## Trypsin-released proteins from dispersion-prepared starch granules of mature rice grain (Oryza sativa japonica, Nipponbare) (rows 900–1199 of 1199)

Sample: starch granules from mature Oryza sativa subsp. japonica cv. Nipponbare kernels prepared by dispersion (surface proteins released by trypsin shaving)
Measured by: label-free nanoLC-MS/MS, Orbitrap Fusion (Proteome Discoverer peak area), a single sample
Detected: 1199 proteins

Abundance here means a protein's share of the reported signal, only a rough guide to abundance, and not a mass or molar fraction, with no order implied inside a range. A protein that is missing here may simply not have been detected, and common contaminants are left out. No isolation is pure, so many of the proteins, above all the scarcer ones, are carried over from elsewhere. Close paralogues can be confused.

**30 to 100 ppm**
AAH (Probable allantoate deiminase) [Q655X8]
ACA10 (Calcium-transporting ATPase 10, plasma membrane-type) [Q2QMX9]
ACT3 (Actin-3) [Q10AZ4]
APX7 (Probable L-ascorbate peroxidase 7, chloroplastic) [Q7XJ02]
BGLU4 (Beta-glucosidase 4) [Q5N863]
BGLU8 (Beta-glucosidase 8) [Q75I94]
BIP103 (Proton pump-interactor BIP103) [Q762B4]
COMT (Flavone 3'-O-methyltransferase 1) [Q6ZD89]
CPK28 (Calcium-dependent protein kinase 28) [Q2QX45]
CYN (Cyanate hydratase) [Q9FWK4]
D2HGDH (Probable D-2-hydroxyglutarate dehydrogenase, mitochondrial) [Q7XI14]
EIF4A3B (Eukaryotic initiation factor 4A-III homolog B) [Q10I26]
ERDJ2 (DnaJ protein ERDJ2) [Q7XVN7]
EXPA5 (Expansin-A5) [Q6ZGU9]
FACE1 (CAAX prenyl protease 1 homolog) [Q6EPN8]
GF14D (14-3-3-like protein GF14-D) [Q2R2W2]
GLN1-1 (Glutamine synthetase cytosolic isozyme 1-1) [P14656]
GRC2 (Glutathione reductase, cytosolic) [P48642]
HSP24.1 (24.1 kDa heat shock protein, mitochondrial) [Q6Z7V2]
HXK5 (Hexokinase-5) [Q5W676]
ILL7 (IAA-amino acid hydrolase ILR1-like 7) [Q8H3C9]
ILL9 (IAA-amino acid hydrolase ILR1-like 9) [Q8H3C7]
ISA3 (Isoamylase 3, chloroplastic) [B9G434]
ITPK5 (Inositol-tetrakisphosphate 1-kinase 5) [Q7XBW0]
LOC107277437 (Os06g0708832 protein) [Q5Z9H5]
LOC_Os03g01190 (Oxidoreductase, zinc-binding dehydrogenase family protein, expressed) [Q10T48]
NAD9 (NADH dehydrogenase [ubiquinone] iron-sulfur protein 3) [Q35322]
NSF (Vesicle-fusing ATPase) [Q0DGP6]
OJ1364E02.5 (Enolase, C-terminal TIM barrel domain containing protein, expressed) [Q84Q78]
OJ1715_A07.15 (Putative ras-related protein) [Q6ZKZ4]
OJ1743A09.14 (Caleosin, putative, expressed) [Q8H813]
Os01g0164700 (Uncharacterized protein) [B9ET10]
Os01g0183000 (Os01g0183000 protein) [Q0JQ41]
Os01g0195500 (Translation machinery-associated protein 22) [Q5SMX7]
Os01g0207200 (Os01g0207200 protein) [Q8LRJ4]
Os01g0227300 (Os01g0227300 protein) [Q5N7Z9]
Os01g0279200 (Os01g0279200 protein) [Q0JNL8]
Os01g0314300 (MCT-1 protein-like) [Q8RZU5]
Os01g0369700 (Os01g0369700 protein) [Q5ZC86]
Os01g0375200 (Os01g0375200 protein) [Q0JMN6]
Os01g0502700 (Histone H2A) [A0A0P0V312]
Os01g0566900 (Os01g0566900 protein) [A0A0P0V4C6]
Os01g0603000 (Os01g0603000 protein) [Q5ZBA9]
Os01g0618100 (Os01g0618100 protein) [Q5ZBH8]
Os01g0624000 (Neutral ceramidase) [Q0JL46]
Os01g0742300 (Os01g0742300 protein) [Q8LQ70]
Os01g0772800 (Signal recognition particle 54 kDa protein) [Q8S1I8]
Os01g0829800 (Malate dehydrogenase) [Q5QLS8]
Os01g0851700 (Alpha-1,4 glucan phosphorylase) [Q8LQ33]
Os01g0888500 (Putative formylglycineamide ribotide amidotransferase) [Q5N821]
Os01g0952600 (Os01g0952600 protein) [Q5JKZ9]
Os02g0105200 (Acetyltransferase component of pyruvate dehydrogenase complex) [Q6YPG2]
Os02g0122300 (Eukaryotic translation initiation factor 3 subunit J) [Q6Z730]
Os02g0135600 (Os02g0135600 protein) [Q6Z0Z1]
Os02g0139300 (Os02g0139300 protein) [Q6YXZ6]
Os02g0146700 (26S proteasome non-ATPase regulatory subunit 2 homolog) [Q6Z2Z3]
Os02g0525900 (Acetyl-coenzyme A synthetase) [Q6H798]
Os02g0567800 (Os02g0567800 protein) [Q6YTH5]
Os02g0593700 (Os02g0593700 protein) [Q6ZH84]
Os02g0657600 (Putative acetylglutamate kinase) [Q6H6G1]
Os02g0661000 (Os02g0661000 protein) [A0A0N7KFT8]
Os02g0690800 (Os02g0690800 protein) [Q6ZGS9]
Os02g0714600 (Ribose-phosphate pyrophosphokinase 4) [Q6ZFT5]
Os02g0722800 (Os02g0722800 protein) [Q6Z5M6]
Os02g0810400 (Os02g0810400 protein) [Q6K988]
Os02g0822300 (Os02g0822300 protein) [A0A0P0VRQ0]
Os03g0113700 (70 kDa heat shock protein) [Q10SR3]
Os03g0151900 (Os03g0151900 protein) [Q10RN9]
Os03g0166000 (Expressed protein) [Q10RA9]
Os03g0197400 (COP9 signalosome complex subunit 4, putative, expressed) [Q10QG2]
Os03g0216600 (Probable glucan 1,3-alpha-glucosidase) [B9F676]
Os03g0227000 (Coatomer subunit gamma) [B7EEW9]
Os03g0313600 (Adenylosuccinate lyase) [Q10MD1]
Os03g0318500 (Glucose-6-phosphate 1-dehydrogenase) [Q10M94]
Os03g0429000 (Cysteine proteinase inhibitor 8) [Q10J94]
Os03g0645100 (Pyruvate dehydrogenase E1 component subunit beta-4, chloroplastic) [Q10G39]
Os03g0781700 (Reticulon-like protein) [Q9AY66]
Os03g0806900 (Cytochrome b-c1 complex subunit 7) [Q84M34]
Os03g0810600 (Mitochondrial Rho GTPase) [Q6ATR5]
Os03g0831500 (Os03g0831500 protein) [Q850Z8]
Os03g0841700 (Mitochondrial prohibitin complex protein 2, putative, expressed) [Q10AT9]
Os04g0376500 (Eukaryotic translation initiation factor 3 subunit H) [Q7XMI6]
Os04g0379900 (Stearoyl-[acyl-carrier-protein] 9-desaturase 5, chloroplastic) [Q40731]
Os04g0405100 (Os04g0405100 protein) [Q0JDG5]
Os04g0444600 (OSJNBa0027P08.4 protein) [Q7X5X9]
Os04g0485300 (Glucose-6-phosphate 1-dehydrogenase) [Q7X7I6]
Os04g0619500 (OSJNBa0058K23.12 protein) [Q7XTU0]
Os04g0652900 (OSJNBa0060D06.11 protein) [Q7XPN3]
Os05g0104800 (Eukaryotic translation initiation factor 3 subunit F) [Q75M19]
Os05g0117600 (E3 UFM1-protein ligase 1 homolog) [B9FM64]
Os05g0163700 (Os05g0163700 protein) [Q75IR2]
Os05g0182800 (Os05g0182800 protein) [Q65WY6]
Os05g0230600 (Os05g0230600 protein) [Q75GB3]
Os05g0272900 (Os05g0272900 protein) [Q6ATF8]
Os05g0311000 (Coatomer subunit delta-2) [Q0DJ99]
Os05g0350600 (Os05g0350600 protein) [Q0DIY4]
Os05g0357600 (Os05g0357600 protein) [Q5W796]
Os05g0415400 (NAM protein) [C6F1L5]
Os05g0415700 (Beta-hexosaminidase) [Q5WMR0]
Os05g0417700 (Os05g0417700 protein) [B7F9L3]
Os05g0481600 (Os05g0481600 protein) [Q5KQI2]
Os05g0482700 ('putative 2,3-bisphosphoglycerate-independent phosphoglycerate mutase) [Q5KQH5]
Os05g0533700 (Os05g0533700 protein) [Q6I5H0]
Os05g0589600 (Os05g0589600 protein) [Q6L561]
Os06g0133900 (3-phosphoshikimate 1-carboxyvinyltransferase) [Q5VNW0]
Os06g0186900 (RuvB-like helicase) [Q5SMU8]
Os06g0210500 (Os06g0210500 protein) [Q69TX3]
Os06g0232000 (Os06g0232000 protein) [Q7XXQ8]
Os06g0320100 (CDK5 activator-binding protein-like) [Q5Z9Z1]
Os06g0498400 (Os06g0498400 protein) [Q0DC10]
Os06g0664100 (Putative Xaa-Pro aminopeptidase 2) [Q655Z0]
Os07g0148800 (Putative leucine rich repeat protein) [Q69VA2]
Os07g0201100 (Coatomer subunit gamma-2) [Q6Z382]
Os07g0212300 (MutT-like protein) [Q8H4U7]
Os07g0240600 (Os07g0240600 protein) [Q7F0B2]
Os07g0246300 (Os07g0246300 protein) [Q6ZLM6]
Os07g0485100 (Os07g0485100 protein) [Q8H530]
Os07g0531600 (Os07g0531600 protein) [Q8GVN6]
Os07g0573100 (Adenylyl-sulfate kinase) [Q6ZL22]
Os07g0573800 (Os07g0573800 protein) [Q6ZL16]
Os07g0627000 (4-alpha-glucanotransferase) [F2ZBU6]
Os07g0632700 (Os07g0632700 protein) [Q7XI54]
Os07g0640100 (Os07g0640100 protein) [Q8GS72]
Os07g0640200 (Os07g0640200 protein) [Q8GRU7]
Os07g0681000 (Os07g0681000 protein) [Q7XHW8]
Os08g0154300 (Os08g0154300 protein) [Q84ZL6]
Os08g0190200 (Os08g0190200 protein) [A0A0P0XCP2]
Os08g0308100 (Eukaryotic translation initiation factor 3 subunit I) [Q6YS69]
Os08g0320000 (tyrosine--tRNA ligase) [B9F0V7]
Os08g0326600 (Os08g0326600 protein) [Q8H4X9]
Os08g0338700 (GrpE protein homolog) [Q6Z0G0]
Os08g0440800 (NADH-dependent glyceraldehyde-3-phosphate dehydrogenase) [Q84PC4]
Os08g0464000 (Os08g0464000 protein) [Q6YUA7]
Os08g0530200 (Os08g0530200 protein) [Q6ZIA1]
Os09g0127800 (Coatomer subunit alpha-3) [Q0J3D9]
Os09g0297000 (Ferrochelatase) [A0A0P0XK63]
Os09g0375000 (Os09g0375000 protein) [B7FA07]
Os09g0482300 (Os09g0482300 protein) [C7J6V3]
Os09g0521500 (Os09g0521500 protein) [Q64MA8]
Os10g0191900 (Histone-like transcription factor and archaeal histone family protein, expressed) [Q8LMX6]
Os10g0477800 (Os10g0477800 protein) [B9G693]
Os10g0539900 (Hexose transporter, putative, expressed) [Q336W8]
Os11g0148500 (Pyruvate kinase) [A0A188I036]
Os12g0133050 (60S acidic ribosomal protein P0) [Q2QY46]
Os12g0169700 (Expressed protein) [Q2QX46]
Os12g0244100 (Os12g0244100 protein) [A0A0P0Y952]
Os12g0429200 (Beta-galactosidase 15) [Q0INM3]
Os12g0560300 (GTP-binding protein SAR1A, putative, expressed) [Q2QNM5]
Os12g0623900 (5-methyltetrahydropteroyltriglutamate--homocysteine methyltransferase 1) [Q2QLY5]
Os12g0624000 (5-methyltetrahydropteroyltriglutamate--homocysteine methyltransferase 2) [Q2QLY4]
Os12g0625000 (Cysteine synthase) [Q2QLX5]
OSJNBa0033P04.10 (SLH domain-containing protein) [Q7Y1D0]
OSJNBa0043A12.36 (UBX domain-containing protein) [Q7XR49]
OSJNBa0055O03.7 (Putative serine peptidase) [Q9FW17]
OSJNBa0076N16.22 (RBR-type E3 ubiquitin transferase) [Q7XRI6]
OSJNBa0081C01.18 (OSJNBa0081C01.18 protein) [Q7XNZ0]
OSJNBa0084K11.15 (OSJNBa0084K11.15 protein) [Q7XUR6]
OSJNBa0088K19.14 (OSJNBa0088K19.14 protein) [Q7X7V8]
OSJNBb0058B20.18 (Cell elongation protein DIMINUTO, putative, expressed) [Q8RU48]
OSJNBb0085F13.17 (OSJNBa0027H06.1 protein) [Q7XR98]
OsJ_00036 (Uncharacterized protein) [A2ZNA8]
OsJ_00955 (AAA+ ATPase domain-containing protein) [B9EU68]
OsJ_02553 (Protein kinase domain-containing protein) [B9EY00]
OsJ_03344 (alpha,alpha-trehalose-phosphate synthase (UDP-forming)) [A2ZXI0]
OsJ_03392 (Uncharacterized protein) [A2ZXM9]
OsJ_03454 (Uncharacterized protein) [A2ZXU1]
OsJ_04720 (hexokinase) [B9EWE0]
OsJ_05162 (Uncharacterized protein) [A3A2J6]
OsJ_05660 (Cytochrome P450) [B9F3Q7]
OsJ_05734 (Citrate synthase) [B9F3U0]
OsJ_05923 (Elongation factor 1-gamma 2) [B9F4B5]
OsJ_06499 (26S proteasome regulatory subunit 6B homolog) [B9F5D5]
OsJ_06940 (quinol--cytochrome-c reductase) [B9F0A5]
OsJ_10181 (Glutamine amidotransferase domain-containing protein) [B9F6U6]
OsJ_10387 (Uncharacterized protein) [B9F7E0]
OsJ_12287 (Amidase domain-containing protein) [B9FB43]
OsJ_12764 (4Fe-4S ferredoxin-type domain-containing protein) [B9F5Y2]
OsJ_14672 (NAD(P)-binding domain-containing protein) [B9FF00]
OsJ_15159 (60S ribosomal protein L6) [B9FFP1]
OsJ_15179 (Amine oxidase) [A3AUU3]
OsJ_16095 (26S proteasome non-ATPase regulatory subunit 1 homolog) [A3AX85]
OsJ_16246 (RRM domain-containing protein) [B9FCM3]
OsJ_16326 (MICOS complex subunit MIC60) [A3AXT8]
OsJ_17222 (Uncharacterized protein) [B9FML9]
OsJ_17360 (Uncharacterized protein) [B9FI84]
OsJ_18037 (4-coumarate--CoA ligase) [B9FNU9]
OsJ_19328 (Starch synthase, chloroplastic/amyloplastic) [B9FLA7]
OsJ_19496 (Dynamin-related protein 5A) [B9FLJ3]
OsJ_20230 (protein disulfide-isomerase) [A3B8N7]
OsJ_20318 (Cystathionine beta-lyase, chloroplastic) [B9FRT6]
OsJ_21852 (UDP-galactose/UDP-glucose transporter 3) [B9FTZ9]
OsJ_22056 (tryptophan synthase) [A3BDS5]
OsJ_23335 (Uncharacterized protein) [A3BH76]
OsJ_24960 (Uncharacterized protein) [A3BLR7]
OsJ_25434 (Ferredoxin-dependent glutamate synthase, chloroplastic) [B9FUN5]
OsJ_26878 (Signal recognition particle subunit SRP68) [B9G0A9]
OsJ_26896 (enoyl-[acyl-carrier-protein] reductase (NADH)) [B9G0B8]
OsJ_27133 (Uncharacterized protein) [B9G0N4]
OsJ_27689 (Fe2OG dioxygenase domain-containing protein) [B9G1G0]
OsJ_28001 (Jacalin-type lectin domain-containing protein) [B9G1W0]
OsJ_28299 (Protein DETOXIFICATION) [B9FYK6]
OsJ_30905 (V-type proton ATPase subunit a) [B9G7T2]
OsJ_31672 (Uncharacterized protein) [B9G5Y0]
OsJ_31927 (Nascent polypeptide-associated complex subunit beta) [B9G6B3]
OsJ_33894 (Protein transport protein Sec24-like CEF) [A3CBA1]
OsJ_35807 (Quinolinate synthase, chloroplastic) [B9GCQ8]
OST1A (Dolichyl-diphosphooligosaccharide--protein glycosyltransferase subunit 1A) [Q0DJC5]
OST48 (Dolichyl-diphosphooligosaccharide--protein glycosyltransferase 48 kDa subunit) [Q6ZLK0]
PAB1 (Proteasome subunit alpha type-2) [Q10KF0]
PDIL5-2 (Protein disulfide isomerase-like 5-2) [Q0JD42]
PFK (ATP-dependent 6-phosphofructokinase) [B9FL83]
PLD1 (Phospholipase D alpha 1) [Q43007]
PYL10 (Abscisic acid receptor PYL10) [Q7XBY6]
RAB5A (Ras-related protein Rab5A) [Q0ILQ6]
RPE (Ribulose-phosphate 3-epimerase, chloroplastic) [Q9ZTP5]
SDH6 (Succinate dehydrogenase subunit 6, mitochondrial) [Q6ZCC4]
SPP1 (Signal peptide peptidase 1) [Q6ZGL9]
TAR1 (Tryptophan aminotransferase-related protein 1) [Q0DKE8]
TRN1 (Transportin-1) [B9FDR3]
TUBB4 (Tubulin beta-4 chain) [P45960]
VIPP1 (Membrane-associated protein VIPP1, chloroplastic) [Q8S0J7]

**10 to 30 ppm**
AGO1A (Protein argonaute 1A) [Q6EU14]
B1131G08.6 (Phosphoenolpyruvate carboxylase) [B9EZR3]
HSP18.6 (18.6 kDa class III heat shock protein) [Q6K7E9]
LOC107275757 (Dolichyl-diphosphooligosaccharide--protein glycosyltransferase subunit 1) [A0A0P0WGP2]
MT-CYB (Cytochrome b) [P0C524]
OJ1149_C12.24 (Putative callose synthase 1 catalytic subunit) [Q6K963]
Os01g0253300 (Importin subunit alpha) [Q0JP03]
Os01g0276800 (Glucosidase 2 subunit beta) [Q5NBP9]
Os01g0283100 (Os01g0283100 protein) [Q5N7E8]
Os01g0314100 (Dihydrolipoamide acetyltransferase component of pyruvate dehydrogenase complex) [Q655Q2]
Os01g0338000 (Os01g0338000 protein) [Q93W16]
Os01g0708100 (Glycylpeptide N-tetradecanoyltransferase) [Q8LR54]
Os01g0721900 (Os01g0721900 protein) [Q8W0D1]
Os01g0743300 (Os01g0743300 protein) [Q5JKV3]
Os01g0916200 (AP-4 complex subunit epsilon) [Q8RZX0]
Os01g0978100 (Cysteine synthase) [Q5JNB0]
Os02g0503900 (Os02g0503900 protein) [Q6K661]
Os02g0600400 (Glucose-6-phosphate 1-dehydrogenase) [Q6K5H5]
Os02g0831800 (Os02g0831800 protein) [Q6K969]
Os03g0107800 (Protein tyrosine phosphatase, putative, expressed) [Q10SY1]
Os03g0427900 (Os03g0427900 protein) [Q75I67]
Os05g0149600 (Cullin-1) [B9FHD6]
Os05g0204900 (Os05g0204900 protein) [Q5W6J3]
Os05g0496500 (Latex-abundant protein-like protein) [Q84VF0]
Os05g0592600 (Eukaryotic translation initiation factor 5B) [B9FJ04]
Os06g0247800 (Os06g0247800 protein) [Q654U5]
Os06g0301300 (Proteasome activator subunit 4-like) [Q5Z876]
Os06g0472400 (Os06g0472400 protein) [Q69XZ5]
Os06g0594100 (Os06g0594100 protein) [Q69UF2]
Os06g0690700 (Os06g0690700 protein) [Q654Y9]
Os07g0498800 (Putative calreticulin interacted protein) [Q69VS3]
Os07g0509800 (Os07g0509800 protein) [A0A0P0X6V5]
Os07g0555200 (Eukaryotic translation initiation factor 4G) [B9FXV5]
Os08g0152600 (Os08g0152600 protein) [Q7EYH4]
Os08g0327700 (Os08g0327700 protein) [Q6Z0I0]
Os08g0445700 (Os08g0445700 protein) [Q6ZCH3]
Os08g0474700 (Os08g0474700 protein) [Q6ZDG9]
Os08g0503200 (Os08g0503200 protein) [Q6ZFH9]
Os09g0127700 (Os09g0127700 protein) [Q6K3G5]
Os09g0315700 (Os09g0315700 protein) [A0A0P0XLG1]
Os09g0557800 (Transmembrane 9 superfamily member) [Q0IZP5]
Os09g0568900 (F1F0-ATPase inhibitor protein) [Q9SXG0]
Os10g0377800 (NAD(P)H-hydrate epimerase) [Q338Z4]
Os10g0467600 (Eukaryotic translation initiation factor isoform 4E-2) [P48600]
Os12g0182200 (Dihydrolipoamide acetyltransferase component of pyruvate dehydrogenase complex) [Q2QWU7]
Os12g0552500 (Fiber protein Fb19, putative, expressed) [Q2QNV2]
OSJNBa0051L16.9 (Putaive prolamin 7) [Q5W6A5]
OSJNBa0060A14.19 (YGL010w, putative, expressed) [Q948H7]
OSJNBa0091J19.1 (Inosine-5'-monophosphate dehydrogenase) [Q9AY75]
OSJNBb0012E24.9 (Glutathione peroxidase) [Q7XU04]
OsJ_00834 (14-3-3 domain-containing protein) [B9EU10]
OsJ_04503 (ABC transporter B family member 26, chloroplastic) [B9EVI2]
OsJ_04561 (sucrose-phosphate synthase) [B9EVW4]
OsJ_06658 (7-dehydrocholesterol reductase) [B9EZW0]
OsJ_08669 (Uncharacterized protein) [A3AC52]
OsJ_09142 (AP-2 complex subunit alpha) [B9FAE7]
OsJ_09824 (Calcium-transporting ATPase) [A3AF84]
OsJ_09905 (Purple acid phosphatase) [A3AFG2]
OsJ_11992 (Tubulin beta chain) [A3AL37]
OsJ_12199 (valine--tRNA ligase) [B9FAQ6]
OsJ_16515 (Uncharacterized protein) [A3AYB7]
OsJ_20802 (Pyruvate dehydrogenase E1 component subunit alpha) [B9FSH9]
OsJ_22295 (HIT domain-containing protein) [B9FQE2]
OsJ_24760 (SEC7 domain-containing protein) [B9FXY3]
OsJ_28260 (monodehydroascorbate reductase (NADH)) [B9FYI6]
OsJ_32006 (Alpha-galactosidase) [B9G6F0]
OsJ_32493 (PH domain-containing protein) [B9G718]
P0036C11.32 (PTBP1-like RNA recognition motif 2 domain-containing protein) [Q654I1]
PYRB (Aspartate carbamoyltransferase, chloroplastic) [Q9LD61]

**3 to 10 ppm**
GRXS11 (Monothiol glutaredoxin-S11) [Q0IWL9]
Os03g0109500 (40S ribosomal protein S17, putative, expressed) [Q8H7V0]
Os04g0679100 (Clathrin light chain 1) [Q7XKE9]
Os07g0409100 (Os07g0409100 protein) [Q7XAL6]
Os11g0163100 (Actin-7, putative, expressed) [Q67G20]
OsJ_17184 (Dihydrolipoyl dehydrogenase) [B9FMK1]
SEC10 (Exocyst complex component 5) [Q2QV94]
SLY1 (SEC1 family transport protein SLY1) [Q851W1]

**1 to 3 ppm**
OJ1679_B08.8-1 (Putative Aspartyl-tRNA synthetase) [Q6Z2Y0]
UAM3 (UDP-arabinopyranose mutase 3) [Q6Z4G3]